Zea mays ZEAMMB73_Zm00001d053684, Citrate synthase

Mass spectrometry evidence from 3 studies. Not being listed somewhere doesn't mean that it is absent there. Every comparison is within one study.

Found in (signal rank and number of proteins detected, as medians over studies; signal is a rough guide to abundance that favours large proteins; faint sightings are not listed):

* leaf: no. 290 of 1500 (1 study)

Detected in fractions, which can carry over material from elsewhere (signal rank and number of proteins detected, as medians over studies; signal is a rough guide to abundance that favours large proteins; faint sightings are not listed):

* leaf, depleted of abundant proteins: no. 180 of 2100 (1 study)

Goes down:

* live vs autoclaved Andropogon inoculum, both under ambient moisture, in roots of greenhouse-grown maize plants inoculated with Andropogon virginicus soil rhizobiota: quantified only in ambient, sterilized (n=3)